Human NCI-H510 small cell lung cancer cells after doxycycline-induced ONECUT2 expression (rows 1–195 of 391)

ONECUT2 is a homeobox transcription factor that has been proposed to push small cell lung cancer cells away from the ASCL1-driven neuroendocrine state by repressing ASCL1. NCI-H510 cells carrying a doxycycline-inducible ONECUT2 construct (co-expressing GFP) were treated with doxycycline and compared with the same cells left untreated.

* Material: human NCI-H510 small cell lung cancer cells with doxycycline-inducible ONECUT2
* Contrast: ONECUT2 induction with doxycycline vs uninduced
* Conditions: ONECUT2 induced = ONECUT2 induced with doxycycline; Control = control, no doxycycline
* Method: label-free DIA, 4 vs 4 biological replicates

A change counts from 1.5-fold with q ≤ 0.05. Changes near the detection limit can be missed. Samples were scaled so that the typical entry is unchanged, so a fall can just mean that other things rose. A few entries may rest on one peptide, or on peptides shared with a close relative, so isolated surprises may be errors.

Of 4618 proteins compared, 213 were higher and 178 lower in “ONECUT2 induced” than in “Control”.

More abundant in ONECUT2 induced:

| Gene | Accession | Factor | Replicates agreeing |
| --- | --- | --- | --- |
| RTN4RL2 | Q86UN3 | 26x | 4/4 |
| SEZ6 | Q53EL9 | 9.7x | 4/4 |
| ONECUT2 | O95948 | 8x | 4/4 |
| ARSA | P15289 | 7.9x | 4/4 |
| SNCG | O76070 | 7.8x | 4/4 |
| PCSK2 | P16519 | 6.9x | 4/4 |
| ATR | Q13535 | 6.4x | 2/2 |
| NEFM | P07197 | 6.2x | 4/4 |
| P4HA2 | O15460 | 6.2x | 4/4 |
| DHFR | P00374 | 6x | 4/4 |
| TAPBP | O15533 | 5.4x | 4/4 |
| LMO4 | P61968 | 5.2x | 4/4 |
| HABP2 | Q14520 | 5.1x | 4/4 |
| PAM | P19021 | 4.9x | 4/4 |
| THBS1 | P07996 | 4.9x | 4/4 |
| MELTF | P08582 | 4.8x | 4/4 |
| CAMK2D | Q13557 | 4.4x | 4/4 |
| PTBP3 | O95758 | 4.3x | 4/4 |
| ARFGEF1 | Q9Y6D6 | 4.2x | 4/4 |
| PIK3R2 | O00459 | 4.2x | 4/4 |
| CARMIL1 | Q5VZK9 | 4.1x | 4/4 |
| DENND10P1/DENND10 | Q6NSW5 | 4.1x | 4/4 |
| P4HTM | Q9NXG6 | 4x | 4/4 |
| RHOB | P62745 | 3.9x | 4/4 |
| MAP4K3 | Q8IVH8 | 3.7x | 4/4 |
| INA | Q16352 | 3.7x | 4/4 |
| NADSYN1 | Q6IA69 | 3.6x | 4/4 |
| LRSAM1 | Q6UWE0 | 3.6x | 4/4 |
| TJP3 | O95049 | 3.6x | 4/4 |
| COG3 | Q96JB2 | 3.6x | 4/4 |
| COMTD1 | Q86VU5 | 3.6x | 4/4 |
| IFT25 | Q9Y547 | 3.4x | 4/4 |
| CACNA2D1 | P54289 | 3.3x | 4/4 |
| SLC35A3 | Q9Y2D2 | 3.2x | 4/4 |
| XYLT1 | Q86Y38 | 3.2x | 4/4 |
| BARGIN/SH3BP1 | Q6ZT62 | 3.1x | 4/4 |
| C11orf68 | Q9H3H3 | 3.1x | 4/4 |
| MAGED1 | Q9Y5V3 | 3x | 4/4 |
| TCAF1 | Q9Y4C2 | 3x | 4/4 |
| PPIC | P45877 | 3x | 4/4 |
| KLC3 | Q6P597 | 3x | 4/4 |
| KDM4B | O94953 | 3x | 4/4 |
| AP3B2 | Q13367 | 3x | 4/4 |
| RCAN1 | P53805 | 2.9x | 4/4 |
| SCG2 | P13521 | 2.9x | 4/4 |
| HEATR3 | Q7Z4Q2 | 2.9x | 4/4 |
| CADPS | Q9ULU8 | 2.9x | 4/4 |
| CYP27A1 | Q02318 | 2.8x | 4/4 |
| ACOX1 | Q15067 | 2.8x | 4/4 |
| STAT3 | P40763 | 2.8x | 4/4 |
| PLEKHF2 | Q9H8W4 | 2.7x | 4/4 |
| HOXA10 | P31260 | 2.6x | 4/4 |
| ALDH7A1 | P49419 | 2.6x | 4/4 |
| HTRA1 | Q92743 | 2.6x | 4/4 |
| BCL10 | O95999 | 2.6x | 4/4 |
| AS3MT | Q9HBK9 | 2.6x | 4/4 |
| MT1G | P13640 | 2.5x | 4/4 |
| NME3 | Q13232 | 2.5x | 4/4 |
| P3H4 | Q92791 | 2.5x | 4/4 |
| CD47 | Q08722 | 2.5x | 4/4 |
| PPA2 | Q9H2U2 | 2.4x | 4/4 |
| SCD5 | Q86SK9 | 2.4x | 4/4 |
| MAP2 | P11137 | 2.4x | 4/4 |
| HERC5 | Q9UII4 | 2.3x | 4/4 |
| TRAFD1 | O14545 | 2.3x | 4/4 |
| PPM1H | Q9ULR3 | 2.3x | 4/4 |
| MLH1 | P40692 | 2.3x | 4/4 |
| GSTM2 | P28161 | 2.3x | 4/4 |
| FN1 | P02751 | 2.2x | 4/4 |
| TMX2 | Q9Y320 | 2.2x | 4/4 |
| THAP4 | Q8WY91 | 2.2x | 4/4 |
| NDUFAF4 | Q9P032 | 2.2x | 4/4 |
| NSUN4 | Q96CB9 | 2.2x | 4/4 |
| FAHD2A | Q96GK7 | 2.2x | 4/4 |
| ILK | Q13418 | 2.2x | 4/4 |
| FLOT1 | O75955 | 2.1x | 4/4 |
| SCARB2 | Q14108 | 2.1x | 4/4 |
| TTC5 | Q8N0Z6 | 2.1x | 4/4 |
| MED11 | Q9P086 | 2.1x | 4/4 |
| SAMD4B | Q5PRF9 | 2.1x | 4/4 |
| ASMTL | O95671 | 2.1x | 4/4 |
| SCRN1 | Q12765 | 2.1x | 4/4 |
| NSF | P46459 | 2.1x | 4/4 |
| TDRD6 | O60522 | 2x | 4/4 |
| DPP7 | Q9UHL4 | 2x | 4/4 |
| EIF2AK2 | P19525 | 2x | 4/4 |
| SRXN1 | Q9BYN0 | 2x | 4/4 |
| PANK2 | Q9BZ23 | 2x | 4/4 |
| CNPY4 | Q8N129 | 2x | 4/4 |
| MKRN2 | Q9H000 | 2x | 4/4 |
| PGS1 | Q32NB8 | 2x | 4/4 |

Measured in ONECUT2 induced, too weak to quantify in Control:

| Symbol | Accession | Replicates detected |
| --- | --- | --- |
| AVIL | O75366 | 4/4 |
| CLU | P10909 | 4/4 |
| CCK | P06307 | 4/4 |
| FOXG1 | P55316 | 4/4 |
| SYN1 | P17600 | 4/4 |
| PTGFRN | Q9P2B2 | 4/4 |
| FHL3 | Q13643 | 4/4 |
| PPP1R3D | O95685 | 4/4 |
| RASSF5 | Q8WWW0 | 4/4 |
| AEBP1 | Q8IUX7 | 4/4 |
| PHF1 | O43189 | 4/4 |
| DHRS1 | Q96LJ7 | 4/4 |
| CXCR4 | P61073 | 4/4 |
| TRIM67 | Q6ZTA4 | 4/4 |

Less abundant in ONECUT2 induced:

| Gene name | Accession | Factor | Replicates agreeing |
| --- | --- | --- | --- |
| IGFBP5 | P24593 | 6.3x | 4/4 |
| TEX264 | Q9Y6I9 | 6.1x | 2/2 |
| NSG2 | Q9Y328 | 5.2x | 4/4 |
| WFDC2 | Q14508 | 4.9x | 3/3 |
| PCP4 | P48539 | 3.8x | 4/4 |
| ALDH1A1 | P00352 | 3.5x | 4/4 |
| ZNF22 | P17026 | 3.4x | 4/4 |
| SOX2 | P48431 | 3.4x | 4/4 |
| LIFR | P42702 | 3.4x | 4/4 |
| GRP | P07492 | 3.4x | 4/4 |
| NPTX1 | Q15818 | 3.3x | 4/4 |
| FH | P07954 | 3x | 4/4 |
| CEACAM5 | P06731 | 3x | 4/4 |
| CHTOP | Q9Y3Y2 | 3x | 4/4 |
| H1-10 | Q92522 | 2.9x | 4/4 |
| SNTB1 | Q13884 | 2.7x | 4/4 |
| ATAD5 | Q96QE3 | 2.7x | 3/3 |
| PROM1 | O43490 | 2.5x | 4/4 |
| GHITM | Q9H3K2 | 2.5x | 4/4 |
| CHCHD2 | Q9Y6H1 | 2.4x | 4/4 |
| RPS19BP1 | Q86WX3 | 2.4x | 4/4 |
| ATP2B2 | Q01814 | 2.4x | 4/4 |
| PLPP2 | O43688 | 2.3x | 4/4 |
| LYRM7 | Q5U5X0 | 2.3x | 4/4 |
| VCAN | P13611 | 2.3x | 3/3 |
| S100A11 | P31949 | 2.3x | 4/4 |
| CMC4 | P56277 | 2.2x | 4/4 |
| PIMREG | Q9BSJ6 | 2.2x | 4/4 |
| WAC | Q9BTA9 | 2.2x | 4/4 |
| DKC1 | O60832 | 2.2x | 4/4 |
| CD63 | P08962 | 2.2x | 4/4 |
| PCBD2 | Q9H0N5 | 2.2x | 4/4 |
| BUD13 | Q9BRD0 | 2.2x | 3/3 |
| ZMAT4 | Q9H898 | 2.2x | 4/4 |
| KCTD12 | Q96CX2 | 2.1x | 4/4 |
| ARG2 | P78540 | 2.1x | 4/4 |
| CD46 | P15529 | 2.1x | 4/4 |
| LEF1 | Q9UJU2 | 2.1x | 4/4 |
| NSA2 | O95478 | 2.1x | 4/4 |
| BCL2 | P10415 | 2.1x | 4/4 |
| KNOP1 | Q1ED39 | 2.1x | 4/4 |
| SCGN | O76038 | 2x | 4/4 |
| TIMM8B | Q9Y5J9 | 2x | 4/4 |
| DPYSL3 | Q14195 | 2x | 4/4 |
| NOLC1 | Q14978 | 2x | 4/4 |
| TIMM8A | O60220 | 2x | 4/4 |
| H4C1 | P62805 | 2x | 4/4 |
| CENPF | P49454 | 2x | 4/4 |
| NOP2 | P46087 | 2x | 4/4 |
| MGST1 | P10620 | 2x | 4/4 |
| TMEM59 | Q9BXS4 | 2x | 4/4 |
| SSX1 | Q16384 | 2x | 4/4 |
| ZFY/ZFX | P08048 | 2x | 4/4 |
| INCENP | Q9NQS7 | 2x | 4/4 |
| MYCL | P12524 | 1.9x | 4/4 |
| CAST | P20810 | 1.9x | 4/4 |
| ANK2 | Q01484 | 1.9x | 4/4 |
| H2BC26 | Q8N257 | 1.9x | 4/4 |
| TSPAN3 | O60637 | 1.9x | 4/4 |
| H2AX | P16104 | 1.9x | 4/4 |
| MAOA | P21397 | 1.9x | 4/4 |
| PNMA3 | Q9UL41 | 1.9x | 4/4 |
| RSL1D1 | O76021 | 1.9x | 4/4 |
| H3-7 | Q5TEC6 | 1.9x | 4/4 |
| TRIAP1 | O43715 | 1.8x | 4/4 |
| SRPK2 | P78362 | 1.8x | 4/4 |
| RACGAP1 | Q9H0H5 | 1.8x | 4/4 |
| KRT7 | P08729 | 1.8x | 4/4 |
| TMSB10 | P63313 | 1.8x | 4/4 |
| HMGN1 | P05114 | 1.8x | 4/4 |
| SLTM | Q9NWH9 | 1.8x | 4/4 |
| CYCS | P99999 | 1.8x | 4/4 |
| EBNA1BP2 | Q99848 | 1.8x | 4/4 |
| ATP2A3 | Q93084 | 1.8x | 4/4 |
| LFNG | Q8NES3 | 1.8x | 4/4 |
| OIP5 | O43482 | 1.8x | 4/4 |
| NOL4/NOL4L | O94818 | 1.8x | 4/4 |
| MIX23 | Q4VC31 | 1.8x | 4/4 |
| PAGE5 | Q96GU1 | 1.7x | 4/4 |
| TIMM13 | Q9Y5L4 | 1.7x | 4/4 |
| ZMAT2 | Q96NC0 | 1.7x | 4/4 |
| DSG2 | Q14126 | 1.7x | 4/4 |
| MRPL34 | Q9BQ48 | 1.7x | 4/4 |
| ACIN1 | Q9UKV3 | 1.7x | 4/4 |
| STMN2 | Q93045 | 1.7x | 4/4 |
| GSPT1 | P15170 | 1.7x | 4/4 |
| AKAP1 | Q92667 | 1.7x | 4/4 |
| PLSCR1 | O15162 | 1.7x | 4/4 |
| NEMP1 | O14524 | 1.7x | 4/4 |
| TOMM5 | Q8N4H5 | 1.7x | 4/4 |

Secretory and neuronal proteins such as PCSK2, PAM, SEZ6, neurofilament NEFM, alpha-internexin and synapsin-1 rise, while ASCL1-associated markers including gastrin-releasing peptide, SOX2, CEACAM5 and NSG2 fall, suggesting a shift between neuroendocrine subprograms rather than a simple loss of neuronal features. Histones as a group are lower in induced cells. Because the control received no doxycycline, some changes could reflect the drug itself, which is known to affect mitochondrial translation.